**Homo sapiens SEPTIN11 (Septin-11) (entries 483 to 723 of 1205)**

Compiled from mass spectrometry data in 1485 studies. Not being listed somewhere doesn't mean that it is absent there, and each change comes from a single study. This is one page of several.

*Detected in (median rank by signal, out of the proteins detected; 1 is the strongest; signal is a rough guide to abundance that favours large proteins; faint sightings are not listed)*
- ileum  rank 860 of 3500 (1 study)
- CD4+ T cells  rank 1300 of 7700 (3 studies, 800 to 2400)
- Expi293F cells  rank 840 of 3400 (1 study)
- NCH82 cells  rank 740 of 2600 (1 study)
- HSC-6 cells  rank 830 of 3200 (1 study)
- HFF cells infected with parasites (Toxoplasma gondii with Homo sapiens)  rank 920 of 4000 (1 study)
- KM12L4a cells  rank 1100 of 5600 (1 study)
- HepaRG cells  rank 690 of 2200 (3 studies, 580 to 980)
- HEK293T cells (Homo sapiens with Severe acute respiratory syndrome coronavirus 2)  rank 1100 of 5200 (1 study)
- A673 cells  rank 1100 of 5900 (2 studies, 920 to 1300)
- double-positive cells  rank 1100 of 5800 (1 study)
- HMEC-1 cells  rank 850 of 3300 (1 study)
- UM-UC-3 cells  rank 950 of 4100 (2 studies, 850 to 1000)
- IMR-90 cells  rank 1300 of 7500 (1 study)
- H1299 cells  rank 1300 of 7300 (3 studies, 450 to 1500)
- Huh7 cells (Homo sapiens with Zika virus)  rank 630 of 1800 (1 study)
- MelJuSo cells  rank 1000 of 5000 (2 studies, 980 to 1100)
- H4 neuroglioma cells  rank 870 of 3500 (1 study)
- SW1463 cells  rank 1400 of 8600 (1 study)
- ovarian carcinoma  rank 990 of 4400 (1 study)
- HMC3 cells  rank 1300 of 8100 (2 studies, 910 to 1800)
- CD8+ T cell clones  rank 800 of 2800 (1 study)
- A549-hACE2 cells  rank 1200 of 6700 (1 study)
- exocrine pancreas parenchyma  rank 740 of 2500 (1 study)
- MM.1S cells  rank 1100 of 5400 (7 studies, 680 to 4000)
- 1321N1 cells  rank 1600 of 11000 (1 study)
- H226 cells  rank 850 of 3100 (1 study)
- HFFF-TERT fibroblasts (Homo sapiens with human cytomegalovirus)  rank 1200 of 5800 (1 study)
- differentiated SH-SY5Y cells  rank 550 of 1300 (1 study)
- ME-1 cells  rank 1200 of 5800 (1 study)
- MOLT-16 cells  rank 880 of 3400 (1 study)
- small airway  rank 790 of 2600 (1 study)
- SK-MEL-2 cells  rank 1400 of 8000 (1 study)
- LN-18 cells  rank 730 of 2300 (1 study)
- HCC1937 cells  rank 990 of 4100 (1 study)
- liver  rank 1100 of 4800 (18 studies, middle half 860 to 1200)
- liver endothelial cells  rank 1400 of 8400 (1 study)
- A549-hACE2 cells (Homo sapiens with Severe acute respiratory syndrome coronavirus 2)  rank 1300 of 6700 (1 study)
- Huh7 xenograft tumor (Homo sapiens with Mus musculus)  rank 1000 of 4400 (1 study)
- MDA-MB-468 cells  rank 1200 of 5600 (5 studies, 900 to 3400)
- SK-MEL-147 cells  rank 1400 of 8000 (1 study)
- brain endothelial cells  rank 1400 of 8500 (1 study)
- SK-MEL-28 cells  rank 1300 of 7000 (2 studies, 1100 to 1500)
- ChiPS4 cells  rank 970 of 3900 (1 study)
- pancreatic stellate cells  rank 800 of 2600 (2 studies, 120 to 1500)
- GP2d cells  rank 1200 of 6200 (1 study)
- Caco-2 cells  rank 1100 of 4900 (6 studies, 290 to 2100)
- iPSC-derived microglia  rank 870 of 3100 (3 studies, 860 to 1100)
- SKM-1 cells  rank 1200 of 6000 (1 study)
- lung endothelial cells  rank 1500 of 8500 (1 study)
- BT-20 cells  rank 990 of 4000 (1 study)
- pericytes (Homo sapiens with Human immunodeficiency virus 1 with Severe acute respiratory syndrome coronavirus 2)  rank 1300 of 6500 (1 study)
- A549 cells (Homo sapiens with Severe acute respiratory syndrome coronavirus 2)  rank 1000 of 4100 (4 studies, 700 to 1200)
- glioblastoma stem cells  rank 860 of 2900 (2 studies, 680 to 1000)
- 143B cells  rank 1100 of 4500 (1 study)
- THP-1 cells  rank 1100 of 4400 (20 studies, middle half 800 to 1500)
- blood outgrowth endothelial cells  rank 1500 of 8300 (1 study)
- AML blasts  rank 1200 of 5800 (2 studies, 1100 to 1400)
- colorectal cancer organoids  rank 1300 of 6200 (3 studies, 250 to 1900)
- MCF-7 cells  rank 1100 of 4600 (33 studies, middle half 900 to 1300)
- breast tumor  rank 980 of 3700 (8 studies, middle half 890 to 1500)
- kidney endothelial cells  rank 1500 of 8500 (1 study)
- Huh7 cells (Homo sapiens with Severe acute respiratory syndrome coronavirus 2)  rank 1200 of 5900 (2 studies, 890 to 1600)
- prostate tumor xenograft  rank 630 of 1500 (1 study)
- BeWo b30 cells  rank 1000 of 4000 (1 study)
- OV231 cells  rank 1400 of 7200 (1 study)
- A375R cells  rank 1200 of 5600 (1 study)
- A2780 cells  rank 1300 of 6100 (4 studies, 610 to 2000)
- OCI-AML5 cells  rank 1300 of 5900 (1 study)
- HEL92.1.7 cells  rank 1300 of 5800 (1 study)
- follicular fluid  rank 520 of 980 (1 study)
- decidua  rank 720 of 1900 (1 study)
- pancreatic islets  rank 1100 of 4700 (3 studies, 890 to 1900)
- NCI-H838 cells  rank 930 of 3100 (1 study)
- A549 cells (Homo sapiens with Influenza A virus)  rank 1400 of 7100 (4 studies, 680 to 1700)
- Huh7 cells (Homo sapiens with Poliovirus)  rank 700 of 1800 (1 study)
- A549 cells (Homo sapiens with Human adenovirus C serotype 5)  rank 1300 of 5600 (1 study)
- lung airway cells  rank 650 of 1500 (1 study)
- Jurkat cells  rank 1400 of 6500 (15 studies, middle half 1000 to 1900)
- lung adenocarcinoma cells  rank 1400 of 7100 (2 studies, 1100 to 1700)
- cancer cell lines  rank 1400 of 6900 (2 studies, 330 to 2500)
- heart left ventricle  rank 1200 of 5500 (3 studies, 1100 to 2900)
- ACH-3P cells  rank 860 of 2600 (1 study)
- HepAD38 cells  rank 1100 of 4400 (1 study)
- jejunal mucosa  rank 1400 of 6400 (1 study)
- PL45 cells  rank 840 of 2500 (1 study)
- CD34+ hematopoietic stem/progenitor cells  rank 1400 of 7000 (1 study)
- epidermal keratinocytes  rank 590 of 1200 (1 study)
- pericytes (Homo sapiens with Severe acute respiratory syndrome coronavirus 2)  rank 1400 of 6500 (1 study)
- astrocytes (Homo sapiens with Severe acute respiratory syndrome coronavirus 2)  rank 1300 of 5600 (1 study)
- CD8+ T cells  rank 780 of 2100 (3 studies, 460 to 1100)
- SW620 cells  rank 1200 of 5000 (6 studies, 780 to 1500)
- alveolar type 2 epithelial cells  rank 870 of 2600 (1 study)
- teratoma  rank 1000 of 3400 (1 study)
- fibroblasts (Homo sapiens with Human betaherpesvirus 5)  rank 1400 of 6900 (1 study)
- distal colon  rank 680 of 1600 (1 study)
- bile  rank 780 of 2000 (2 studies, 680 to 870)
- terminal ileum  rank 670 of 1500 (1 study)
- kidney cortex  rank 1200 of 4600 (2 studies, 1100 to 1200)
- jejunal enteroids  rank 1400 of 6700 (1 study)
- A549-ACE2 cells  rank 1300 of 5700 (3 studies, 1100 to 1400)
- proximal colon  rank 690 of 1600 (1 study)
- LS174T cells  rank 1200 of 4700 (2 studies, 680 to 1700)
- MNT-1 cells  rank 1300 of 5800 (2 studies, 1200 to 1500)
- OE19 cells  rank 1000 of 3200 (1 study)
- germinal vesicle oocytes  rank 1400 of 6000 (1 study)
- metastatic tumor  rank 800 of 2100 (1 study)
- mesangial cells  rank 1500 of 6800 (1 study)
- bronchoalveolar lavage fluid  rank 1200 of 4600 (1 study)
- carotid atherosclerotic plaque  rank 980 of 3000 (2 studies, 270 to 1700)
- limbal epithelial stem cells  rank 1100 of 4100 (1 study)
- low-grade serous ovarian cancer cells  rank 1000 of 3400 (1 study)
- umbilical cord blood  rank 830 of 2200 (1 study)
- neurons  rank 1400 of 5800 (1 study)
- carotid artery  rank 830 of 2200 (1 study)
- melanoma tumor  rank 940 of 2700 (1 study)
- H1688 cells  rank 840 of 2200 (1 study)
- synovial membrane  rank 1500 of 7000 (1 study)
- exocrine pancreas  rank 1400 of 5800 (2 studies, 1300 to 1500)
- DAOY cells  rank 1400 of 5900 (2 studies)
- left ventricle  rank 1300 of 5000 (5 studies, 920 to 2300)
- thyroid  rank 800 of 1900 (3 studies, 680 to 1100)
- urothelial tumoroids  rank 1100 of 3800 (1 study)
- placenta  rank 720 of 1600 (3 studies, 490 to 760)
- astrocytes (Homo sapiens with Human immunodeficiency virus 1 with Severe acute respiratory syndrome coronavirus 2)  rank 1400 of 5600 (1 study)
- SiHa cells (Homo sapiens with Human papillomavirus type 16)  rank 1100 of 3900 (1 study)
- lymphoblastoid cells  rank 1100 of 3600 (2 studies, 1000 to 1100)
- skull  rank 1200 of 4200 (2 studies, 970 to 1400)
- WM-266-4 cells  rank 900 of 2500 (1 study)
- HEK293A cells  rank 1200 of 4400 (1 study)
- LOUCY cells  rank 1100 of 3600 (1 study)
- OCI-AML2 cells  rank 1300 of 5200 (2 studies, 950 to 1700)
- endothelial colony forming cells  rank 1700 of 8300 (1 study)
- BPH1 cells  rank 730 of 1600 (1 study)
- A549-ACE2 cells (Homo sapiens with Severe acute respiratory syndrome coronavirus 2)  rank 1400 of 5700 (3 studies, 1200 to 1500)
- interventricular septum  rank 1400 of 5400 (1 study)
- embryo  rank 640 of 1200 (1 study)
- LN-229 cells  rank 610 of 1100 (1 study)
- SEM cells  rank 1700 of 8100 (1 study)
- A549-ACE2 cells (Homo sapiens with Severe acute respiratory syndrome-related coronavirus)  rank 1400 of 5700 (1 study)
- nasal epithelium ALI culture (Homo sapiens with Severe acute respiratory syndrome coronavirus 2)  rank 1200 of 4300 (1 study)
- 3D intestinal model  rank 610 of 1100 (1 study)
- HaCaT cells (Homo sapiens with Human alphaherpesvirus 1)  rank 1400 of 5800 (1 study)
- epithelial cells  rank 1000 of 2900 (1 study)
- colon organoids  rank 1100 of 3300 (3 studies, 520 to 1100)
- nasal epithelium ALI culture  rank 1200 of 4300 (1 study)
- aortic smooth muscle cells  rank 1400 of 5300 (1 study)
- HFFF2 cells  rank 1500 of 6700 (1 study)
- 293T cells  rank 1400 of 5400 (2 studies, 1100 to 1700)
- DU145 cells  rank 1500 of 6200 (2 studies, 930 to 2100)
- granulosa cells  rank 1200 of 4000 (4 studies, 870 to 1900)
- Hep3B2.1-7 cells  rank 1500 of 6600 (1 study)
- trigeminal ganglion  rank 910 of 2300 (1 study)
- B cells  rank 1300 of 4900 (2 studies, 960 to 1700)
- thymus  rank 1100 of 3100 (1 study)
- cultured adipocytes  rank 1500 of 6000 (1 study)
- gastric tumor stroma  rank 750 of 1500 (1 study)
- SD-1 cells  rank 1400 of 5700 (1 study)
- 293T cells (Homo sapiens with Severe acute respiratory syndrome coronavirus 2)  rank 1700 of 7600 (1 study)
- peripheral blood mononuclear cells  rank 1500 of 5900 (5 studies, 570 to 3500)
- MKL-1 cells (Homo sapiens with Merkel cell polyomavirus)  rank 1200 of 3900 (1 study)
- macrophages  rank 1200 of 3600 (2 studies)
- proximal tubular epithelial cells  rank 1600 of 6400 (1 study)
- Huh7 cells (Homo sapiens with MERS coronavirus)  rank 1600 of 6900 (1 study)
- PeTa cells  rank 1200 of 3700 (1 study)
- H1792 cells  rank 1100 of 2900 (1 study)
- oocytes  rank 870 of 1900 (1 study)
- UT-7 cells  rank 1500 of 5900 (1 study)
- iPSC-derived cardiomyocyte differentiation culture  rank 1300 of 4400 (1 study)
- jejunal enterocytes  rank 1600 of 6200 (1 study)
- H460 cells  rank 1400 of 4800 (2 studies, 1300 to 1500)
- nasal mucosa  rank 990 of 2400 (2 studies, 530 to 1400)
- cardiac organoids  rank 1400 of 5000 (2 studies, 1300 to 1500)
- A431/CCKBR cells  rank 1200 of 3500 (1 study)
- mammary gland  rank 620 of 950 (1 study)
- mural thrombus  rank 840 of 1700 (1 study)
- Huh7 cells (Homo sapiens with Dengue virus)  rank 870 of 1800 (1 study)
- right atrial appendage  rank 1300 of 3900 (1 study)
- circulating osteoprogenitor cells  rank 1100 of 2900 (1 study)
- Mono-Mac-6 cells  rank 1600 of 6000 (1 study)
- lymph node  rank 920 of 2000 (1 study)
- SW1710 cells  rank 1000 of 2500 (1 study)
- Patu-T cells  rank 1100 of 2800 (1 study)
- Calu-3 cells (Homo sapiens with Severe acute respiratory syndrome coronavirus 2)  rank 1800 of 7400 (4 studies, 1100 to 1900)
- T cells  rank 1300 of 3900 (6 studies, 380 to 2500)
- THP-1 macrophages (Homo sapiens with Vaccinia virus)  rank 1800 of 7200 (1 study)
- intestine  rank 1000 of 2400 (2 studies, 840 to 1200)
- colorectal adenoma  rank 1500 of 5200 (2 studies, 1200 to 1800)
- endometrium  rank 1300 of 4000 (1 study)
- lymph node perfusate  rank 810 of 1500 (1 study)
- WaGa cells (Homo sapiens with Merkel cell polyomavirus)  rank 1400 of 4200 (1 study)
- maternal-fetal contact region  rank 750 of 1200 (1 study)
- MM6 cells  rank 1700 of 5900 (1 study)
- MOLT-4 cells  rank 1600 of 5600 (2 studies, 680 to 2500)
- skin organoid epidermis  rank 1800 of 7100 (1 study)
- SIG-M5 cells  rank 1600 of 5800 (1 study)
- tumor interstitial fluid  rank 800 of 1400 (2 studies, 300 to 1300)
- MDA-MB-435 cells  rank 970 of 2000 (1 study)
- SET-2 cells  rank 1700 of 5900 (1 study)
- memory T cells  rank 1600 of 5500 (1 study)
- outer annulus fibrosus  rank 840 of 1500 (1 study)
- stem cell-derived cerebral organoids  rank 1600 of 5600 (1 study)
- skin tumor  rank 1800 of 6500 (1 study)
- esophagus  rank 1700 of 5800 (3 studies, 1200 to 1800)
- H1975 cells  rank 1200 of 3000 (1 study)
- heart  rank 1300 of 3500 (4 studies, 660 to 1600)
- AML cells  rank 1700 of 5800 (4 studies, 650 to 4600)
- D283 Med cells  rank 2200 of 9600 (1 study)
- iPSC-derived neural cells  rank 2000 of 8300 (1 study)
- sperm  rank 1800 of 6800 (2 studies, 700 to 2900)
- BxPC-3 cells  rank 1300 of 3300 (3 studies, 770 to 1300)
- cultured breast cell line  rank 1900 of 6900 (1 study)
- thrombus  rank 940 of 1800 (2 studies, 300 to 1600)
- HepG2 cells  rank 1700 of 6000 (20 studies, middle half 1300 to 1900)
- N/TERT-1 keratinocytes  rank 1900 of 6900 (1 study)
- peripheral blood leukemia cells  rank 1700 of 5600 (3 studies, 1500 to 1800)
- renal proximal tubular epithelial cells (Homo sapiens with BK polyomavirus)  rank 1900 of 7500 (1 study)
- tubulointerstitium  rank 800 of 1300 (1 study)
- rectal cancer  rank 1400 of 4000 (1 study)
- HGEK-16 gingival keratinocytes  rank 1300 of 3100 (1 study)
- IGROV1 cells  rank 1600 of 5200 (1 study)
- HGEK-16 gingival keratinocytes (Homo sapiens with Aggregatibacter aphrophilus)  rank 1300 of 3300 (1 study)
- Caki-2 cells  rank 1300 of 3300 (1 study)
- 3D intestinal model (Homo sapiens with Entamoeba histolytica)  rank 810 of 1200 (1 study)
- 1BR3-hTERT cells  rank 2000 of 7400 (1 study)
- 2-cell embryo  rank 1800 of 6100 (1 study)
- triple-negative breast cancer cells  rank 1100 of 2300 (1 study)
- BT12 cells  rank 1200 of 2400 (1 study)
- diffuse intrinsic pontine glioma cells  rank 1200 of 2600 (1 study)
- renal proximal tubular epithelial cells  rank 2100 of 7500 (1 study)
- Kasumi-1 cells  rank 1600 of 4500 (3 studies, 350 to 1900)
- organotypic epidermis  rank 2000 of 6700 (1 study)
- epidermis of skin equivalent  rank 1400 of 3700 (1 study)
- C3A cells  rank 1400 of 3400 (1 study)
- tumor-associated macrophages  rank 1600 of 4700 (2 studies, 1000 to 2300)
- MDA-MB-415 cells  rank 1500 of 4000 (1 study)
- left ventricle myocardium  rank 1300 of 2700 (2 studies, 1200 to 1300)
- CuFi-5 cells  rank 1500 of 3700 (1 study)
- tonsil  rank 1500 of 3600 (2 studies, 640 to 2300)
- bone marrow leukemic blasts  rank 1200 of 2200 (1 study)
- SCC-25 cells  rank 1400 of 3300 (1 study)